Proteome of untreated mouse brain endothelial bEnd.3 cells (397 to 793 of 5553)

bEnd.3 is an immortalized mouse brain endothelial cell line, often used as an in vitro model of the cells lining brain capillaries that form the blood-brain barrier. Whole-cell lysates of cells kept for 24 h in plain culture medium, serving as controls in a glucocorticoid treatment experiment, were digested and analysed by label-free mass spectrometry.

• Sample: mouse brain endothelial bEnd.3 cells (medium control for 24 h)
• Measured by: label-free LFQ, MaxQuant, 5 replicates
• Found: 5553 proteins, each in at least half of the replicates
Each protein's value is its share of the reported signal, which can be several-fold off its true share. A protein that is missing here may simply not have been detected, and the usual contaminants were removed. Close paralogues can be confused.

| rank | gene | abundance (%) |
| --- | --- | --- |
| 397 | St13 | 0.055 |
| 398 | Lpp | 0.055 |
| 399 | Rpl13a | 0.055 |
| 400 | Ddx21 | 0.055 |
| 401 | Ipo7 | 0.055 |
| 402 | Itga6 | 0.055 |
| 403 | Ube2n | 0.055 |
| 404 | Ctsd | 0.055 |
| 405 | Rnh1 | 0.055 |
| 406 | Rpl17 | 0.055 |
| 407 | Ddx17 | 0.054 |
| 408 | Ddb1 | 0.054 |
| 409 | Tardbp | 0.054 |
| 410 | Akr1b1 | 0.054 |
| 411 | Ranbp2 | 0.054 |
| 412 | Anxa4 | 0.054 |
| 413 | Psmb1 | 0.054 |
| 414 | Mcm3 | 0.053 |
| 415 | Rps25 | 0.053 |
| 416 | Psmd3 | 0.053 |
| 417 | Atp5po | 0.053 |
| 418 | Nop56 | 0.052 |
| 419 | Rac1/Rac3/Rac2 | 0.052 |
| 420 | Map1b | 0.052 |
| 421 | Atox1 | 0.052 |
| 422 | Abracl | 0.052 |
| 423 | Prkcsh | 0.052 |
| 424 | Mcm5 | 0.052 |
| 425 | Gpd2 | 0.052 |
| 426 | Eif3l | 0.052 |
| 427 | Vps35 | 0.051 |
| 428 | Fus | 0.051 |
| 429 | Dars1 | 0.051 |
| 430 | Csrp1 | 0.051 |
| 431 | Sf3b3 | 0.051 |
| 432 | Xpnpep1 | 0.051 |
| 433 | Rplp2 | 0.05 |
| 434 | Nap1l1 | 0.05 |
| 435 | Tpr | 0.05 |
| 436 | Fubp1 | 0.05 |
| 437 | Esam | 0.05 |
| 438 | Pgd | 0.049 |
| 439 | Atp6v1b2 | 0.049 |
| 440 | Pak2 | 0.049 |
| 441 | Iars1 | 0.049 |
| 442 | Coro1c | 0.049 |
| 443 | Psmc4 | 0.049 |
| 444 | Ipo9 | 0.049 |
| 445 | Glo1 | 0.049 |
| 446 | Acadvl | 0.049 |
| 447 | Marcks | 0.049 |
| 448 | Anxa7 | 0.049 |
| 449 | Prmt1 | 0.048 |
| 450 | Dctn2 | 0.048 |
| 451 | Rbbp7 | 0.048 |
| 452 | Slc25a12 | 0.048 |
| 453 | Gstm2 | 0.048 |
| 454 | Psme1 | 0.048 |
| 455 | Arcn1 | 0.048 |
| 456 | Rab5c | 0.048 |
| 457 | Rpl26 | 0.048 |
| 458 | Rpl35a | 0.048 |
| 459 | Lima1 | 0.048 |
| 460 | Ppp2cb | 0.047 |
| 461 | Psmc3 | 0.047 |
| 462 | Ilf3 | 0.047 |
| 463 | Dctn1 | 0.047 |
| 464 | Sars1 | 0.047 |
| 465 | Hcls1 | 0.047 |
| 466 | Ola1 | 0.047 |
| 467 | Impdh2 | 0.047 |
| 468 | Kars1 | 0.047 |
| 469 | Rigi | 0.047 |
| 470 | Rps15a | 0.047 |
| 471 | Eif3f | 0.047 |
| 472 | Rplp1 | 0.046 |
| 473 | Wars1 | 0.046 |
| 474 | Eif3c | 0.046 |
| 475 | Rap1b | 0.046 |
| 476 | Macroh2a1 | 0.046 |
| 477 | Nop58 | 0.046 |
| 478 | Hmga2 | 0.046 |
| 479 | Hnrnpf | 0.046 |
| 480 | Ube2i | 0.045 |
| 481 | Pycr2 | 0.045 |
| 482 | Nherf2 | 0.045 |
| 483 | H2az2/H2az1 | 0.045 |
| 484 | Farsb | 0.045 |
| 485 | Rpl21 | 0.045 |
| 486 | Eif3e | 0.045 |
| 487 | Hmox2 | 0.045 |
| 488 | Itpr3 | 0.045 |
| 489 | Hdgf | 0.044 |
| 490 | Rab14 | 0.044 |
| 491 | Rdx | 0.044 |
| 492 | Ptges3 | 0.044 |
| 493 | Thrap3 | 0.044 |
| 494 | Psma4 | 0.044 |
| 495 | RTRAF | 0.044 |
| 496 | Gm20431 | 0.044 |
| 497 | S100a10 | 0.044 |
| 498 | Dnm2 | 0.044 |
| 499 | Vasp | 0.044 |
| 500 | Plod3 | 0.044 |
| 501 | Uso1 | 0.043 |
| 502 | H1-0 | 0.043 |
| 503 | Afdn | 0.043 |
| 504 | Tgm2 | 0.043 |
| 505 | Naca | 0.043 |
| 506 | Rangap1 | 0.043 |
| 507 | Psmd5 | 0.042 |
| 508 | Paics | 0.042 |
| 509 | Rpl24 | 0.042 |
| 510 | Tubb6 | 0.042 |
| 511 | Slk | 0.042 |
| 512 | Psmc1 | 0.042 |
| 513 | Aifm1 | 0.042 |
| 514 | Rps28 | 0.042 |
| 515 | Lgals1 | 0.042 |
| 516 | Rpl32 | 0.042 |
| 517 | Chd4 | 0.042 |
| 518 | Mapre1 | 0.042 |
| 519 | Srsf6 | 0.042 |
| 520 | Gmps | 0.042 |
| 521 | Ruvbl2 | 0.042 |
| 522 | Srsf3 | 0.041 |
| 523 | Ppid | 0.041 |
| 524 | Tjp2 | 0.041 |
| 525 | Cops4 | 0.041 |
| 526 | Myef2 | 0.041 |
| 527 | Ctsb | 0.041 |
| 528 | Shank3 | 0.041 |
| 529 | Hmga1 | 0.041 |
| 530 | Coro1b | 0.041 |
| 531 | Bcap31 | 0.041 |
| 532 | Kpna4 | 0.041 |
| 533 | Rpl19 | 0.041 |
| 534 | Rps17 | 0.04 |
| 535 | Pdlim5 | 0.04 |
| 536 | Hnrnpul2 | 0.04 |
| 537 | Cyfip1 | 0.04 |
| 538 | Mthfd1l | 0.04 |
| 539 | Uba2 | 0.04 |
| 540 | Mtco2 | 0.04 |
| 541 | Gspt1 | 0.04 |
| 542 | Synpo | 0.04 |
| 543 | Qars1 | 0.04 |
| 544 | Prpf19 | 0.04 |
| 545 | Rbm3 | 0.04 |
| 546 | Cars1 | 0.04 |
| 547 | Phb2 | 0.04 |
| 548 | Ddx6 | 0.04 |
| 549 | Arpc3 | 0.04 |
| 550 | Spag9 | 0.04 |
| 551 | Atp5pb | 0.04 |
| 552 | Hsph1 | 0.039 |
| 553 | Anp32a | 0.039 |
| 554 | Rab6a/Rab6b | 0.039 |
| 555 | Akr1b8 | 0.039 |
| 556 | Gart | 0.039 |
| 557 | Uqcrc2 | 0.039 |
| 558 | Cox4i1 | 0.039 |
| 559 | Otub1 | 0.039 |
| 560 | Rpl18a | 0.039 |
| 561 | Park7 | 0.039 |
| 562 | Snrpd2 | 0.039 |
| 563 | Npepps | 0.039 |
| 564 | Tmsb10 | 0.039 |
| 565 | Elavl1 | 0.039 |
| 566 | Dync1li1 | 0.039 |
| 567 | Eif4a3 | 0.039 |
| 568 | Psmd12 | 0.039 |
| 569 | Uap1l1 | 0.039 |
| 570 | Fbl | 0.038 |
| 571 | Ppm1f | 0.038 |
| 572 | Psmd7 | 0.038 |
| 573 | Eea1 | 0.038 |
| 574 | Dab2 | 0.038 |
| 575 | Hip1 | 0.038 |
| 576 | Rpl34 | 0.038 |
| 577 | Marcksl1 | 0.038 |
| 578 | Tns1 | 0.038 |
| 579 | Srrt | 0.038 |
| 580 | Nsf | 0.038 |
| 581 | Sf3b2 | 0.038 |
| 582 | Tmod3 | 0.038 |
| 583 | Suclg1 | 0.038 |
| 584 | Psma3 | 0.038 |
| 585 | Apex1 | 0.038 |
| 586 | Tmed10 | 0.038 |
| 587 | Sugt1 | 0.038 |
| 588 | Ttll12 | 0.038 |
| 589 | Rsu1 | 0.037 |
| 590 | Farsa | 0.037 |
| 591 | Ppib | 0.037 |
| 592 | Mvp | 0.037 |
| 593 | Lars1 | 0.037 |
| 594 | Stat1 | 0.037 |
| 595 | Plaa | 0.037 |
| 596 | Glrx3 | 0.037 |
| 597 | Pgls | 0.037 |
| 598 | Mdh1 | 0.037 |
| 599 | Blmh | 0.037 |
| 600 | Gars1 | 0.037 |
| 601 | Sf3a1 | 0.037 |
| 602 | Acp6 | 0.037 |
| 603 | Thop1 | 0.037 |
| 604 | Mapk3 | 0.037 |
| 605 | Tars1 | 0.037 |
| 606 | Ruvbl1 | 0.037 |
| 607 | Camk2d | 0.036 |
| 608 | Rad23b | 0.036 |
| 609 | Psmd6 | 0.036 |
| 610 | Nnt | 0.036 |
| 611 | Psmb4 | 0.036 |
| 612 | Itga3 | 0.036 |
| 613 | Ppa1 | 0.036 |
| 614 | Huwe1 | 0.036 |
| 615 | Mcm2 | 0.036 |
| 616 | Uqcrc1 | 0.036 |
| 617 | Dlat | 0.035 |
| 618 | Caprin1 | 0.035 |
| 619 | Eif4g2 | 0.035 |
| 620 | Prcp | 0.035 |
| 621 | Top2b | 0.035 |
| 622 | Cox5b | 0.035 |
| 623 | Psma2 | 0.035 |
| 624 | Cd200 | 0.035 |
| 625 | Adss2 | 0.035 |
| 626 | Cdc37 | 0.035 |
| 627 | Got1 | 0.035 |
| 628 | Tpd52l2 | 0.035 |
| 629 | Rpl36 | 0.035 |
| 630 | Ybx1 | 0.035 |
| 631 | Pdlim7 | 0.035 |
| 632 | Gsn | 0.035 |
| 633 | Hpcal1/Hpca | 0.035 |
| 634 | Inf2 | 0.034 |
| 635 | Psmb2 | 0.034 |
| 636 | Tes | 0.034 |
| 637 | Rnpep | 0.034 |
| 638 | Ubr4 | 0.034 |
| 639 | Hnrnpll | 0.034 |
| 640 | Ptprb | 0.034 |
| 641 | Tnpo1 | 0.034 |
| 642 | Usp9x | 0.034 |
| 643 | Erc1 | 0.034 |
| 644 | Dstn | 0.034 |
| 645 | Eif4h | 0.034 |
| 646 | Dhx15 | 0.034 |
| 647 | Ide | 0.034 |
| 648 | Strap | 0.034 |
| 649 | Cops2 | 0.034 |
| 650 | Pxn | 0.034 |
| 651 | Nsfl1c | 0.034 |
| 652 | Upf1 | 0.033 |
| 653 | Mtpn | 0.033 |
| 654 | Api5 | 0.033 |
| 655 | Glg1 | 0.033 |
| 656 | Itga5 | 0.033 |
| 657 | Hmgb2 | 0.033 |
| 658 | Pgm2 | 0.033 |
| 659 | Abce1 | 0.033 |
| 660 | Ranbp1 | 0.033 |
| 661 | Septin11 | 0.033 |
| 662 | Ptpn12 | 0.033 |
| 663 | Sdha | 0.033 |
| 664 | Fermt2 | 0.033 |
| 665 | Dnaja2 | 0.033 |
| 666 | Arhgef7 | 0.033 |
| 667 | Cmpk1 | 0.033 |
| 668 | Klc1 | 0.032 |
| 669 | Ccs | 0.032 |
| 670 | P3h2 | 0.032 |
| 671 | Nap1l4 | 0.032 |
| 672 | Ostf1 | 0.032 |
| 673 | Ecpas | 0.032 |
| 674 | Rpl29 | 0.032 |
| 675 | Sae1 | 0.032 |
| 676 | Nme1 | 0.032 |
| 677 | Gdi1 | 0.032 |
| 678 | Nasp | 0.032 |
| 679 | Erp44 | 0.032 |
| 680 | Adh5 | 0.032 |
| 681 | Rpl9 | 0.032 |
| 682 | Atp5f1c | 0.032 |
| 683 | Psmb7 | 0.032 |
| 684 | FAM120A | 0.032 |
| 685 | Actr1b | 0.032 |
| 686 | Sri | 0.032 |
| 687 | Nckap1 | 0.032 |
| 688 | Cavin3 | 0.032 |
| 689 | Letm1 | 0.032 |
| 690 | Ncaph | 0.032 |
| 691 | Pea15 | 0.032 |
| 692 | Arpc4 | 0.031 |
| 693 | Pecam1 | 0.031 |
| 694 | Suclg2 | 0.031 |
| 695 | Ass1 | 0.031 |
| 696 | Eif3m | 0.031 |
| 697 | Cacybp | 0.031 |
| 698 | Arf4 | 0.031 |
| 699 | Cast | 0.031 |
| 700 | C1qbp | 0.031 |
| 701 | Rsl1d1 | 0.031 |
| 702 | Mcm6 | 0.031 |
| 703 | Cox6b1 | 0.031 |
| 704 | Epb41l2 | 0.031 |
| 705 | Snx3 | 0.031 |
| 706 | Itgb4 | 0.031 |
| 707 | Mcm7 | 0.031 |
| 708 | Rab2a | 0.031 |
| 709 | Inpp5d | 0.031 |
| 710 | Hcfc1 | 0.031 |
| 711 | Psmb5 | 0.031 |
| 712 | Alyref | 0.031 |
| 713 | Ppm1g | 0.031 |
| 714 | Cpne1 | 0.03 |
| 715 | Plcg1 | 0.03 |
| 716 | Dst | 0.03 |
| 717 | Snx2 | 0.03 |
| 718 | Aprt | 0.03 |
| 719 | Bzw1 | 0.03 |
| 720 | G3bp2 | 0.03 |
| 721 | Sorbs2 | 0.03 |
| 722 | Snx9 | 0.03 |
| 723 | Ilk | 0.03 |
| 724 | Scp2 | 0.03 |
| 725 | Clta | 0.03 |
| 726 | Eif3i | 0.03 |
| 727 | Mcm4 | 0.03 |
| 728 | Nsun2 | 0.03 |
| 729 | Pdhb | 0.03 |
| 730 | Acsf2 | 0.03 |
| 731 | Dkc1 | 0.03 |
| 732 | Etf1 | 0.03 |
| 733 | Nomo1 | 0.03 |
| 734 | Idh3b | 0.029 |
| 735 | Sec13 | 0.029 |
| 736 | Pck2 | 0.029 |
| 737 | Eif3d | 0.029 |
| 738 | Khdrbs1 | 0.029 |
| 739 | Dock6 | 0.029 |
| 740 | Erp29 | 0.029 |
| 741 | Acadl | 0.029 |
| 742 | Eif5b | 0.029 |
| 743 | S100a13 | 0.029 |
| 744 | Nucb1 | 0.029 |
| 745 | Nudc | 0.029 |
| 746 | Set | 0.029 |
| 747 | Manf | 0.029 |
| 748 | Txnl1 | 0.029 |
| 749 | Top1 | 0.029 |
| 750 | Cgnl1 | 0.029 |
| 751 | Eci1 | 0.029 |
| 752 | Lman2 | 0.029 |
| 753 | Bcam | 0.029 |
| 754 | Fis1 | 0.029 |
| 755 | Nmt1 | 0.028 |
| 756 | Fryl | 0.028 |
| 757 | U2af2 | 0.028 |
| 758 | Cndp2 | 0.028 |
| 759 | Psme2 | 0.028 |
| 760 | Dpp3 | 0.028 |
| 761 | Atp1b3 | 0.028 |
| 762 | Elob | 0.028 |
| 763 | Eif1 | 0.028 |
| 764 | Sucla2 | 0.028 |
| 765 | Ppic | 0.028 |
| 766 | Prkar1a | 0.028 |
| 767 | Rcn2 | 0.028 |
| 768 | Rpl22 | 0.028 |
| 769 | Stt3a | 0.028 |
| 770 | Vapb | 0.028 |
| 771 | Fkbp4 | 0.028 |
| 772 | Sacm1l | 0.028 |
| 773 | Dbnl | 0.028 |
| 774 | Lonp1 | 0.028 |
| 775 | Cdc42bpb | 0.028 |
| 776 | Pakap | 0.027 |
| 777 | Tpm1 | 0.027 |
| 778 | Dynll1 | 0.027 |
| 779 | Psip1 | 0.027 |
| 780 | Rps27l | 0.027 |
| 781 | Rai14 | 0.027 |
| 782 | Smarca5 | 0.027 |
| 783 | Rps21 | 0.027 |
| 784 | Eogt | 0.027 |
| 785 | Pmpca | 0.027 |
| 786 | Dnaja1 | 0.027 |
| 787 | Ddost | 0.027 |
| 788 | Pfas | 0.027 |
| 789 | Me1 | 0.027 |
| 790 | Cyb5a | 0.027 |
| 791 | Mbnl2 | 0.027 |
| 792 | Gnaq | 0.027 |
| 793 | Naxe | 0.027 |